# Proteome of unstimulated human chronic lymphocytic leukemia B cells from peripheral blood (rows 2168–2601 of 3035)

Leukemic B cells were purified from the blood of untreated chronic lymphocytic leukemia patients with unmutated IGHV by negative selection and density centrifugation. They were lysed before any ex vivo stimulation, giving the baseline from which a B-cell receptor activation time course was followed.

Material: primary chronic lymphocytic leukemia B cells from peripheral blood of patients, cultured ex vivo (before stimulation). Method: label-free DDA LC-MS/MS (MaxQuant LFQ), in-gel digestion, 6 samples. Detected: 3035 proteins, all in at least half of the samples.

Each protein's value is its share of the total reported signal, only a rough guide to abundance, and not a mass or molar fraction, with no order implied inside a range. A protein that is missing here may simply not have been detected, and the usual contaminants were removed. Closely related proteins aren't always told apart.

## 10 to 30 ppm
gene,accession,protein name
AARS2,Q5JTZ9,"Alanine--tRNA ligase, mitochondrial"
AARSD1,Q9BTE6,Alanyl-tRNA editing protein Aarsd1
AASDHPPT,Q9NRN7,L-aminoadipate-semialdehyde dehydrogenase-phosphopantetheinyl transferase
ABCB7,O75027,"Iron-sulfur clusters transporter ABCB7, mitochondrial"
ABCF1,Q8NE71,ATP-binding cassette sub-family F member 1
ABCF2,Q9UG63,ATP-binding cassette sub-family F member 2
ABHD11,Q8NFV4,sn-1-specific diacylglycerol lipase ABHD11
ACAD8,Q9UKU7,"Isobutyryl-CoA dehydrogenase, mitochondrial"
ACSL4,O60488,Long-chain-fatty-acid--CoA ligase 4
ACTR10,Q9NZ32,Actin-related protein 10
ACTR5,Q9H9F9,Actin-related protein 5
ACYP1,P07311,Acylphosphatase-1
ADARB1,P78563,Double-stranded RNA-specific editase 1
AFTPH,Q6ULP2,Aftiphilin
AKAP8,O43823,A-kinase anchor protein 8
AKT2,P31751,RAC-beta serine/threonine-protein kinase
ALDH4A1,P30038,"Delta-1-pyrroline-5-carboxylate dehydrogenase, mitochondrial"
ALG1,Q9BT22,Chitobiosyldiphosphodolichol beta-mannosyltransferase
ALG2,Q9H553,"Alpha-1,3/1,6-mannosyltransferase ALG2"
ALKBH5,Q6P6C2,RNA demethylase ALKBH5
APAF1,O14727,Apoptotic protease-activating factor 1
APOBEC3F,Q8IUX4,DNA dC->dU-editing enzyme APOBEC-3F
ARF5,P84085,ADP-ribosylation factor 5
ARFGAP1,Q8N6T3,ADP-ribosylation factor GTPase-activating protein 1
ARFGEF2,Q9Y6D5,Brefeldin A-inhibited guanine nucleotide-exchange protein 2
ARIH1,Q9Y4X5,E3 ubiquitin-protein ligase ARIH1
ARL3,P36405,ADP-ribosylation factor-like protein 3
ARL6IP1,Q15041,ADP-ribosylation factor-like protein 6-interacting protein 1
ARL8A,Q96BM9,ADP-ribosylation factor-like protein 8A
ASL,P04424,Argininosuccinate lyase
ASPSCR1,Q9BZE9,Tether containing UBX domain for GLUT4
ATG5,Q9H1Y0,Autophagy protein 5
ATP6V1D,Q9Y5K8,V-type proton ATPase subunit D
ATP6V1G1,O75348,V-type proton ATPase subunit G 1
BABAM1,Q9NWV8,BRISC and BRCA1-A complex member 1
BAG2,O95816,BAG family molecular chaperone regulator 2
BAG5,Q9UL15,BAG family molecular chaperone regulator 5
BCS1L,Q9Y276,Mitochondrial chaperone BCS1
BLNK,Q8WV28,B-cell linker protein
BMI1/PCGF2,P35226,Polycomb complex protein BMI-1
BORCS6,Q96GS4,BLOC-1-related complex subunit 6
BRK1,Q8WUW1,Protein BRICK1
BSG,P35613,Basigin
BTAF1,O14981,TATA-binding protein-associated factor 172
BTF3,P20290,Transcription factor BTF3
BUD31,P41223,Protein BUD31 homolog
BYSL,Q13895,Bystin
C16orf54,Q6UWD8,Transmembrane protein C16orf54
CALU,O43852,Calumenin
CAPN7,Q9Y6W3,Calpain-7
CARHSP1,Q9Y2V2,Calcium-regulated heat-stable protein 1
CARM1,Q86X55,Histone-arginine methyltransferase CARM1
CBL,P22681,E3 ubiquitin-protein ligase CBL
CCDC124,Q96CT7,Coiled-coil domain-containing protein 124
CCR7,P32248,C-C chemokine receptor type 7
CD200,P41217,OX-2 membrane glycoprotein
CD22,P20273,B-cell receptor CD22
CD59,P13987,CD59 glycoprotein
CD72,P21854,B-cell differentiation antigen CD72
CDC16,Q13042,Cell division cycle protein 16 homolog
CDK13,Q14004,Cyclin-dependent kinase 13
CDKN1B,P46527,Cyclin-dependent kinase inhibitor 1B
CHD4,Q14839,Chromodomain-helicase-DNA-binding protein 4
CHID1,Q9BWS9,Chitinase domain-containing protein 1
CHMP1A,Q9HD42,Charged multivesicular body protein 1a
CHMP4A,Q9BY43,Charged multivesicular body protein 4a
CLASP2,O75122,CLIP-associating protein 2
CLN5,O75503,Bis(monoacylglycero)phosphate synthase CLN5
CLPTM1,O96005,Putative lipid scramblase CLPTM1
CLPX,O76031,"ATP-dependent clpX-like chaperone, mitochondrial"
COMMD2,Q86X83,COMM domain-containing protein 2
COMMD9,Q9P000,COMM domain-containing protein 9
COPS7A,Q9UBW8,COP9 signalosome complex subunit 7a
COQ5,Q5HYK3,"2-methoxy-6-polyprenyl-1,4-benzoquinol methylase, mitochondrial"
COQ6,Q9Y2Z9,"Ubiquinone biosynthesis monooxygenase COQ6, mitochondrial"
COQ8A,Q8NI60,"Atypical kinase COQ8A, mitochondrial"
COQ9,O75208,"Ubiquinone biosynthesis protein COQ9, mitochondrial"
COX7A2L,O14548,"Cytochrome c oxidase subunit 7A2-like, mitochondrial"
CRNKL1,Q9BZJ0,Crooked neck-like protein 1
CTR9,Q6PD62,RNA polymerase-associated protein CTR9 homolog
CWC22,Q9HCG8,Pre-mRNA-splicing factor CWC22 homolog
CYLD,Q9NQC7,Ubiquitin carboxyl-terminal hydrolase CYLD
DAXX,Q9UER7,Death domain-associated protein 6
DCAF7,P61962,DDB1- and CUL4-associated factor 7
DCLK2,Q8N568,Serine/threonine-protein kinase DCLK2
DCP1A,Q9NPI6,mRNA-decapping enzyme 1A
DCTD,P32321,Deoxycytidylate deaminase
DCTPP1,Q9H773,dCTP pyrophosphatase 1
DDX47,Q9H0S4,Probable ATP-dependent RNA helicase DDX47
DDX50,Q9BQ39,ATP-dependent RNA helicase DDX50
DDX60,Q8IY21,Probable ATP-dependent RNA helicase DDX60
DENND1C,Q8IV53,DENN domain-containing protein 1C
DENND4A,Q7Z401,C-myc promoter-binding protein
DHRS1,Q96LJ7,Dehydrogenase/reductase SDR family member 1
DHTKD1,Q96HY7,2-oxoadipate dehydrogenase complex component E1
DHX29,Q7Z478,ATP-dependent RNA helicase DHX29
DHX38,Q92620,Pre-mRNA-splicing factor ATP-dependent RNA helicase PRP16
DHX8,Q14562,ATP-dependent RNA helicase DHX8
DIMT1,Q9UNQ2,Dimethyladenosine transferase
DNAJA3,Q96EY1,"DnaJ homolog subfamily A member 3, mitochondrial"
DPF2,Q92785,Zinc finger protein ubi-d4
DPY30,Q9C005,Protein dpy-30 homolog
DRG2,P55039,Developmentally-regulated GTP-binding protein 2
DTX3L,Q8TDB6,E3 ubiquitin-protein ligase DTX3L
DYNLL1,P63167,"Dynein light chain 1, cytoplasmic"
DYNLT3,P51808,Dynein light chain Tctex-type 3
ECI2,O75521,Enoyl-CoA delta isomerase 2
EED,O75530,Polycomb protein EED
EIF2B2,P49770,Translation initiation factor eIF2B subunit beta
EIF2B3,Q9NR50,Translation initiation factor eIF2B subunit gamma
EIF2B4,Q9UI10,Translation initiation factor eIF2B subunit delta
ELAC2,Q9BQ52,Zinc phosphodiesterase ELAC protein 2
ELP3,Q9H9T3,Elongator complex protein 3
EMC1,Q8N766,ER membrane protein complex subunit 1
ENGASE,Q8NFI3,Cytosolic endo-beta-N-acetylglucosaminidase
ENPP4,Q9Y6X5,Bis(5'-adenosyl)-triphosphatase ENPP4
ETFDH,Q16134,"Electron transfer flavoprotein-ubiquinone oxidoreductase, mitochondrial"
EXOC3,O60645,Exocyst complex component 3
EXOC5,O00471,Exocyst complex component 5
EXOC7,Q9UPT5,Exocyst complex component 7
EXOSC4,Q9NPD3,Exosome complex component RRP41
EXOSC5,Q9NQT4,Exosome complex component RRP46
EXOSC8,Q96B26,Exosome complex component RRP43
F8A1,P23610,40-kDa huntingtin-associated protein
FAF2,Q96CS3,FAS-associated factor 2
FAM210A,Q96ND0,Protein FAM210A
FAM3C,Q92520,Protein FAM3C
FAM50A,Q14320,Protein FAM50A
FBXO7,Q9Y3I1,F-box only protein 7
FCER2,P06734,Low affinity immunoglobulin epsilon Fc receptor
FKBP15,Q5T1M5,FK506-binding protein 15
FMR1,Q06787,Fragile X messenger ribonucleoprotein 1
FOXK1,P85037,Forkhead box protein K1
GABARAPL2,P60520,Gamma-aminobutyric acid receptor-associated protein-like 2
GBF1,Q92538,Golgi-specific brefeldin A-resistance guanine nucleotide exchange factor 1
GFPT1,Q06210,Glutamine--fructose-6-phosphate aminotransferase [isomerizing] 1
GGPS1,O95749,Geranylgeranyl pyrophosphate synthase
GIGYF2,Q6Y7W6,GRB10-interacting GYF protein 2
GLG1,Q92896,Golgi apparatus protein 1
GLTP,Q9NZD2,Glycolipid transfer protein
GNPDA2,Q8TDQ7,Glucosamine-6-phosphate deaminase 2
GNS,P15586,N-acetylglucosamine-6-sulfatase
GOLPH3,Q9H4A6,Golgi phosphoprotein 3
GRSF1,Q12849,G-rich sequence factor 1
GSDME,O60443,Gasdermin-E
GSTM2,P28161,Glutathione S-transferase Mu 2
GSTT1,P30711,Glutathione S-transferase theta-1
GTF2E1,P29083,General transcription factor IIE subunit 1
GTF3C4,Q9UKN8,General transcription factor 3C polypeptide 4
GUSB,P08236,Beta-glucuronidase
GYG1,P46976,Glycogenin-1
H1-2/H1-4/H1-3,P16403,Histone H1.2
HARS2,P49590,"Histidine--tRNA ligase, mitochondrial"
HBG1/HBG2,P69891,Hemoglobin subunit gamma-1
HDAC3,O15379,Histone deacetylase 3
HDAC7,Q8WUI4,Histone deacetylase 7
HEATR1,Q9H583,HEAT repeat-containing protein 1
HECTD3,Q5T447,E3 ubiquitin-protein ligase HECTD3
HGH1,Q9BTY7,Protein HGH1 homolog
HLA-DQA2,P01906,"HLA class II histocompatibility antigen, DQ alpha 2 chain"
HNRNPH2,P55795,Heterogeneous nuclear ribonucleoprotein H2
HSD17B11,Q8NBQ5,Estradiol 17-beta-dehydrogenase 11
HSPA14,Q0VDF9,Heat shock 70 kDa protein 14
HSPBP1,Q9NZL4,Hsp70-binding protein 1
HTATIP2,Q9BUP3,Protein HTATIP2
HTATSF1,O43719,17S U2 SnRNP complex component HTATSF1
IDE,P14735,Insulin-degrading enzyme
IDI1,Q13907,Isopentenyl-diphosphate Delta-isomerase 1
IFIT5,Q13325,Interferon-induced protein with tetratricopeptide repeats 5
ILK,Q13418,Scaffold protein ILK
INPP1,P49441,Inositol polyphosphate 1-phosphatase
INPP5B,P32019,"Type II inositol 1,4,5-trisphosphate 5-phosphatase"
INTS1,Q8N201,Integrator complex subunit 1
INTS14,Q96SY0,Integrator complex subunit 14
INTS5,Q6P9B9,Integrator complex subunit 5
IPO11,Q9UI26,Importin-11
IRF2BP2,Q7Z5L9,Interferon regulatory factor 2-binding protein 2
IWS1,Q96ST2,Protein IWS1 homolog
JAK1,P23458,Tyrosine-protein kinase JAK1
KLHL14,Q9P2G3,Kelch-like protein 14
L2HGDH,Q9H9P8,"L-2-hydroxyglutarate dehydrogenase, mitochondrial"
LARP1,Q6PKG0,La-related protein 1
LARS2,Q15031,"Leucine--tRNA ligase, mitochondrial"
LEO1,Q8WVC0,RNA polymerase-associated protein LEO1
LIMD1,Q9UGP4,LIM domain-containing protein 1
LIMS1,P48059,LIM and senescent cell antigen-like-containing domain protein 1
LPCAT1,Q8NF37,Lysophosphatidylcholine acyltransferase 1
LSM4,Q9Y4Z0,U6 snRNA-associated Sm-like protein LSm4
LY75,O60449,Lymphocyte antigen 75
LZIC,Q8WZA0,Protein LZIC
MAD1L1,Q9Y6D9,Mitotic spindle assembly checkpoint protein MAD1
MAGED2,Q9UNF1,Melanoma-associated antigen D2
MAP2,P11137,Microtubule-associated protein 2
MAP2K4,P45985,Dual specificity mitogen-activated protein kinase kinase 4
MBD4,O95243,Methyl-CpG-binding domain protein 4
MCMBP,Q9BTE3,Mini-chromosome maintenance complex-binding protein
MCTS1,Q9ULC4,Malignant T-cell-amplified sequence 1
MECP2,P51608,Methyl-CpG-binding protein 2
MECR,Q9BV79,"Enoyl-[acyl-carrier-protein] reductase, mitochondrial"
MED23,Q9ULK4,Mediator of RNA polymerase II transcription subunit 23
MEPCE,Q7L2J0,7SK snRNA methylphosphate capping enzyme
METTL1,Q9UBP6,tRNA (guanine-N(7)-)-methyltransferase
METTL13,Q8N6R0,eEF1A lysine and N-terminal methyltransferase
MICOS13,Q5XKP0,MICOS complex subunit MIC13
MIPEP,Q99797,Mitochondrial intermediate peptidase
MOB4,Q9Y3A3,MOB-like protein phocein
MPC2,O95563,Mitochondrial pyruvate carrier 2
MRPL11,Q9Y3B7,Large ribosomal subunit protein uL11m
MRPL13,Q9BYD1,Large ribosomal subunit protein uL13m
MRPL15,Q9P015,Large ribosomal subunit protein uL15m
MRPL17,Q9NRX2,Large ribosomal subunit protein bL17m
MRPL21,Q7Z2W9,Large ribosomal subunit protein bL21m
MRPL23,Q16540,Large ribosomal subunit protein uL23m
MRPL38,Q96DV4,Large ribosomal subunit protein mL38
MRPL4,Q9BYD3,Large ribosomal subunit protein uL4m
MRPL46,Q9H2W6,Large ribosomal subunit protein mL46
MRPS2,Q9Y399,Small ribosomal subunit protein uS2m
MRPS23,Q9Y3D9,Small ribosomal subunit protein mS23
MRPS30,Q9NP92,Large ribosomal subunit protein mL65
MSH3,P20585,DNA mismatch repair protein Msh3
MSH6,P52701,DNA mismatch repair protein Msh6
MT-ND4,P03905,NADH-ubiquinone oxidoreductase chain 4
MTA1,Q13330,Metastasis-associated protein MTA1
MTHFD1L,Q6UB35,"Monofunctional C1-tetrahydrofolate synthase, mitochondrial"
MTMR14,Q8NCE2,"Phosphatidylinositol-3,5-bisphosphate 3-phosphatase MTMR14"
MTSS1,O43312,Protein MTSS 1
MVD,P53602,Diphosphomevalonate decarboxylase
MYD88,Q99836,Myeloid differentiation primary response protein MyD88
NAA25,Q14CX7,"N-alpha-acetyltransferase 25, NatB auxiliary subunit"
NADSYN1,Q6IA69,Glutamine-dependent NAD(+) synthetase
NAT1,P18440,Arylamine N-acetyltransferase 1
NDUFA2,O43678,NADH dehydrogenase [ubiquinone] 1 alpha subcomplex subunit 2
NDUFAF4,Q9P032,NADH dehydrogenase [ubiquinone] 1 alpha subcomplex assembly factor 4
NDUFB3,O43676,NADH dehydrogenase [ubiquinone] 1 beta subcomplex subunit 3
NDUFC2/NDUFC2-KCTD14,O95298,NADH dehydrogenase [ubiquinone] 1 subunit C2
NDUFV3,P56181,"NADH dehydrogenase [ubiquinone] flavoprotein 3, mitochondrial"
NFATC2,Q13469,"Nuclear factor of activated T-cells, cytoplasmic 2"
NOC4L,Q9BVI4,Nucleolar complex protein 4 homolog
NOL11,Q9H8H0,Nucleolar protein 11
NOL6,Q9H6R4,Nucleolar protein 6
NPEPL1,Q8NDH3,Probable aminopeptidase NPEPL1
NRDC,O43847,Nardilysin
NSDHL,Q15738,"Sterol-4-alpha-carboxylate 3-dehydrogenase, decarboxylating"
NT5E,P21589,5'-nucleotidase
NUDCD2,Q8WVJ2,NudC domain-containing protein 2
NUDT19,A8MXV4,Acyl-coenzyme A diphosphatase NUDT19
OAS1,P00973,2'-5'-oligoadenylate synthase 1
OCIAD2,Q56VL3,OCIA domain-containing protein 2
OPA3,Q9H6K4,Optic atrophy 3 protein
OPTN,Q96CV9,Optineurin
OVCA2,Q8WZ82,Esterase OVCA2
OXSM,Q9NWU1,"3-oxoacyl-[acyl-carrier-protein] synthase, mitochondrial"
PAF1,Q8N7H5,RNA polymerase II-associated factor 1 homolog
PAK1,Q13153,Serine/threonine-protein kinase PAK 1
PANK4,Q9NVE7,4'-phosphopantetheine phosphatase
PARN,O95453,Poly(A)-specific ribonuclease PARN
PARP14,Q460N5,Protein mono-ADP-ribosyltransferase PARP14
PBRM1,Q86U86,Protein polybromo-1
PCF11,O94913,Pre-mRNA cleavage complex 2 protein Pcf11
PCYT2,Q99447,Ethanolamine-phosphate cytidylyltransferase
PDCD11,Q14690,Protein RRP5 homolog
PDCD5,O14737,Programmed cell death protein 5
PDLIM2,Q96JY6,PDZ and LIM domain protein 2
PDPK1/PDPK2P,O15530,3-phosphoinositide-dependent protein kinase 1
PEA15,Q15121,Astrocytic phosphoprotein PEA-15
PEX14,O75381,Peroxisomal membrane protein PEX14
PFKFB2,O60825,"6-phosphofructo-2-kinase/fructose-2,6-bisphosphatase 2"
PGM2L1,Q6PCE3,"Glucose 1,6-bisphosphate synthase"
PHF1,O43189,PHD finger protein 1
PIN4,Q9Y237,Peptidyl-prolyl cis-trans isomerase NIMA-interacting 4
PLEKHF2,Q9H8W4,Pleckstrin homology domain-containing family F member 2
PMVK,Q15126,Phosphomevalonate kinase
PNPO,Q9NVS9,Pyridoxine-5'-phosphate oxidase
POFUT1,Q9H488,GDP-fucose protein O-fucosyltransferase 1
POGLUT1,Q8NBL1,Protein O-glucosyltransferase 1
POGZ,Q7Z3K3,Pogo transposable element with ZNF domain
POLD1,P28340,DNA polymerase delta catalytic subunit
POLDIP2,Q9Y2S7,Polymerase delta-interacting protein 2
POLR1C,O15160,DNA-directed RNA polymerases I and III subunit RPAC1
POLR2H,P52434,"DNA-directed RNA polymerases I, II, and III subunit RPABC3"
POU2F1/POU2F3,P14859,"POU domain, class 2, transcription factor 1"
PPID,Q08752,Peptidyl-prolyl cis-trans isomerase D
PPIE,Q9UNP9,Peptidyl-prolyl cis-trans isomerase E
PPM1A,P35813,Protein phosphatase 1A
PPM1B,O75688,Protein phosphatase 1B
PPP1R10,Q96QC0,Serine/threonine-protein phosphatase 1 regulatory subunit 10
PPP1R21,Q6ZMI0,Protein phosphatase 1 regulatory subunit 21
PPP2R5D,Q14738,Serine/threonine-protein phosphatase 2A 56 kDa regulatory subunit delta isoform
PPT1,P50897,Palmitoyl-protein thioesterase 1
PRKAB1,Q9Y478,5'-AMP-activated protein kinase subunit beta-1
PRKD2,Q9BZL6,Serine/threonine-protein kinase D2
PRPF38A,Q8NAV1,Pre-mRNA-splicing factor 38A
PRPF38B,Q5VTL8,Pre-mRNA-splicing factor 38B
PRPF39,Q86UA1,Pre-mRNA-processing factor 39
PRUNE1,Q86TP1,Exopolyphosphatase PRUNE1
PTGR2,Q8N8N7,Prostaglandin reductase 2
PTPRE,P23469,Receptor-type tyrosine-protein phosphatase epsilon
PTRH2,Q9Y3E5,"Peptidyl-tRNA hydrolase 2, mitochondrial"
PUDP,Q08623,Pseudouridine-5'-phosphatase
PWP1,Q13610,Periodic tryptophan protein 1 homolog
RAB22A,Q9UL26,Ras-related protein Rab-22A
RAB30,Q15771,Ras-related protein Rab-30
RAB35,Q15286,Ras-related protein Rab-35
RABGEF1,Q9UJ41,Rab5 GDP/GTP exchange factor
RABL6,Q3YEC7,Rab-like protein 6
RALA,P11233,Ras-related protein Ral-A
RAPGEF1,Q13905,Rap guanine nucleotide exchange factor 1
RASSF5,Q8WWW0,Ras association domain-containing protein 5
RBM7,Q9Y580,RNA-binding protein 7
RBPJ,Q06330,Recombining binding protein suppressor of hairless
RCL1,Q9Y2P8,RNA 3'-terminal phosphate cyclase-like protein
RENBP,P51606,N-acylglucosamine 2-epimerase
REPS1,Q96D71,RalBP1-associated Eps domain-containing protein 1
RER1,O15258,Protein RER1
REXO2,Q9Y3B8,"Oligoribonuclease, mitochondrial"
RFTN1,Q14699,Raftlin
RFX1,P22670,MHC class II regulatory factor RFX1
RFX5,P48382,DNA-binding protein RFX5
RIDA,P52758,2-iminobutanoate/2-iminopropanoate deaminase
RNASET2,O00584,Ribonuclease T2
RNF40,O75150,E3 ubiquitin-protein ligase BRE1B
RPL23A,P62750,Large ribosomal subunit protein uL23
RPL27,P61353,Large ribosomal subunit protein eL27
RPL27A,P46776,Large ribosomal subunit protein uL15
RPL7,P18124,Large ribosomal subunit protein uL30
RPS23,P62266,Small ribosomal subunit protein uS12
RPS8,P62241,Small ribosomal subunit protein eS8
RPUSD2,Q8IZ73,Pseudouridylate synthase RPUSD2
RTF1,Q92541,RNA polymerase-associated protein RTF1 homolog
RTN4IP1,Q8WWV3,"NAD(P)H oxidoreductase RTN4IP1, mitochondrial"
S100A11,P31949,Protein S100-A11
S100A8,P05109,Protein S100-A8
SAP130,Q9H0E3,Histone deacetylase complex subunit SAP130
SCAF11,Q99590,Protein SCAF11
SCAF8,Q9UPN6,SR-related and CTD-associated factor 8
SCFD2,Q8WU76,Sec1 family domain-containing protein 2
SCYL1,Q96KG9,N-terminal kinase-like protein
SEC62,Q99442,Translocation protein SEC62
SEPHS2,Q99611,"Selenide, water dikinase 2"
SEPTIN10,Q9P0V9,Septin-10
SGPL1,O95470,Sphingosine-1-phosphate lyase 1
SGPP1,Q9BX95,Sphingosine-1-phosphate phosphatase 1
SGTA,O43765,Small glutamine-rich tetratricopeptide repeat-containing protein alpha
SHMT1,P34896,"Serine hydroxymethyltransferase, cytosolic"
SHOC2,Q9UQ13,Leucine-rich repeat protein SHOC-2
SKIC2,Q15477,Superkiller complex protein 2
SKIC3,Q6PGP7,Superkiller complex protein 3
SLC25A19,Q9HC21,Mitochondrial thiamine pyrophosphate carrier
SLC25A22,Q9H936,Mitochondrial glutamate carrier 1
SMPD4,Q9NXE4,Sphingomyelin phosphodiesterase 4
SNAP23,O00161,Synaptosomal-associated protein 23
SNX17,Q15036,Sorting nexin-17
SNX29,Q8TEQ0,Sorting nexin-29
SP110,Q9HB58,Sp110 nuclear body protein
SP3,Q02447,Transcription factor Sp3
SPAG9,O60271,C-Jun-amino-terminal kinase-interacting protein 4
SPCS3,P61009,Signal peptidase complex subunit 3
SREK1,Q8WXA9,Splicing regulatory glutamine/lysine-rich protein 1
ST14,Q9Y5Y6,Suppressor of tumorigenicity 14 protein
STAG1,Q8WVM7,Cohesin subunit SA-1
STAMBPL1,Q96FJ0,AMSH-like protease
STAT5B,P51692,Signal transducer and activator of transcription 5B
STRIP1,Q5VSL9,Striatin-interacting protein 1
STT3B,Q8TCJ2,Dolichyl-diphosphooligosaccharide--protein glycosyltransferase subunit STT3B
STX12,Q86Y82,Syntaxin-12
STX4,Q12846,Syntaxin-4
STX5,Q13190,Syntaxin-5
SUGP1,Q8IWZ8,SURP and G-patch domain-containing protein 1
SUPT4H1,P63272,Transcription elongation factor SPT4
SYNRG,Q9UMZ2,Synergin gamma
TAF6,P49848,Transcription initiation factor TFIID subunit 6
TAMM41,Q96BW9,"Phosphatidate cytidylyltransferase, mitochondrial"
TARS3,A2RTX5,"Threonine--tRNA ligase 2, cytoplasmic"
TATDN3,Q17R31,Deoxyribonuclease TATDN3
TBL2,Q9Y4P3,Transducin beta-like protein 2
TBL3,Q12788,Transducin beta-like protein 3
TCOF1,Q13428,Treacle protein
TFCP2,Q12800,Alpha-globin transcription factor CP2
TFIP11,Q9UBB9,Tuftelin-interacting protein 11
THAP11,Q96EK4,THAP domain-containing protein 11
THEMIS2,Q5TEJ8,Protein THEMIS2
THG1L,Q9NWX6,Probable tRNA(His) guanylyltransferase
TIFA,Q96CG3,TRAF-interacting protein with FHA domain-containing protein A
TIMM9,Q9Y5J7,Mitochondrial import inner membrane translocase subunit Tim9
TIPRL,O75663,TIP41-like protein
TLE3,Q04726,Transducin-like enhancer protein 3
TLE5,Q08117,TLE family member 5
TM9SF2,Q99805,Transmembrane 9 superfamily member 2
TMEM14C,Q9P0S9,Transmembrane protein 14C
TNFAIP8L2,Q6P589,Tumor necrosis factor alpha-induced protein 8-like protein 2
TOMM34,Q15785,Mitochondrial import receptor subunit TOM34
TP53I11,O14683,Tumor protein p53-inducible protein 11
TPK1,Q9H3S4,Thiamine pyrophosphokinase 1
TRIM21,P19474,E3 ubiquitin-protein ligase TRIM21
TRIM26,Q12899,Tripartite motif-containing protein 26
TRIM33,Q9UPN9,E3 ubiquitin-protein ligase TRIM33
TRIP10,Q15642,Cdc42-interacting protein 4
TRMT61A,Q96FX7,tRNA (adenine(58)-N(1))-methyltransferase catalytic subunit TRMT61A
TSG101,Q99816,Tumor susceptibility gene 101 protein
TTC1,Q99614,Tetratricopeptide repeat protein 1
TUBB2A,Q13885,Tubulin beta-2A chain
UAP1,Q16222,UDP-N-acetylhexosamine pyrophosphorylase
UAP1L1,Q3KQV9,UDP-N-acetylhexosamine pyrophosphorylase-like protein 1
UBE2Z,Q9H832,Ubiquitin-conjugating enzyme E2 Z
UBXN4,Q92575,UBX domain-containing protein 4
UCHL3,P15374,Ubiquitin carboxyl-terminal hydrolase isozyme L3
UNC13D,Q70J99,Protein unc-13 homolog D
UPF2,Q9HAU5,Regulator of nonsense transcripts 2
UQCRH,P07919,"Cytochrome b-c1 complex subunit 6, mitochondrial"
UROD,P06132,Uroporphyrinogen decarboxylase
USP4,Q13107,Ubiquitin carboxyl-terminal hydrolase 4
USP8,P40818,Ubiquitin carboxyl-terminal hydrolase 8
VAMP7,P51809,Vesicle-associated membrane protein 7
VCPIP1,Q96JH7,Deubiquitinating protein VCPIP1
VPS35L,Q7Z3J2,VPS35 endosomal protein-sorting factor-like
VPS39,Q96JC1,Vam6/Vps39-like protein
VPS51,Q9UID3,Vacuolar protein sorting-associated protein 51 homolog
VTA1,Q9NP79,Vacuolar protein sorting-associated protein VTA1 homolog
WAPL,Q7Z5K2,Wings apart-like protein homolog
WASHC4,Q2M389,WASH complex subunit 4
WDFY4,Q6ZS81,WD repeat- and FYVE domain-containing protein 4
WDR26,Q9H7D7,WD repeat-containing protein 26
WDR3,Q9UNX4,WD repeat-containing protein 3
WDR6,Q9NNW5,tRNA (34-2'-O)-methyltransferase regulator WDR6
WIPI2,Q9Y4P8,WD repeat domain phosphoinositide-interacting protein 2
WTAP,Q15007,Pre-mRNA-splicing regulator WTAP
XPO4,Q9C0E2,Exportin-4
XRCC1,P18887,DNA repair protein XRCC1
YBX1,P67809,Y-box-binding protein 1
YTHDF2,Q9Y5A9,YTH domain-containing family protein 2
ZC3H18,Q86VM9,Zinc finger CCCH domain-containing protein 18
ZGPAT,Q8N5A5,Zinc finger CCCH-type with G patch domain-containing protein
ZMIZ2,Q8NF64,Zinc finger MIZ domain-containing protein 2
ZRANB2,O95218,Zinc finger Ran-binding domain-containing protein 2